## MPRIP Myosin phosphatase Rho interacting protein, Gallus gallus [A0A1D5PHF3]

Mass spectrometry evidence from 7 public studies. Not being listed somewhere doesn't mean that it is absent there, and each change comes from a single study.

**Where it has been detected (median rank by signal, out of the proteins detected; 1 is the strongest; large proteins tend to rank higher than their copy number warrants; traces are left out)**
embryonic fibroblasts: no. 940 of 2300 (1 study)
brain: no. 2400 of 6300 (1 study)
bursa of Fabricius (Gallus gallus with Reticuloendotheliosis virus): no. 2700 of 5600 (1 study)
chondrogenic micromass culture: no. 2900 of 5900 (1 study)
liver: no. 3400 of 5300 (1 study)
midbrain: no. 3700 of 5800 (1 study)

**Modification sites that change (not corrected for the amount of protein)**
S946 phosphorylation (E1BR04): diapause (cold storage at 16 °C for about a week) vs fresh — chicken embryos (blastoderm) — 1.4-fold higher (n=3)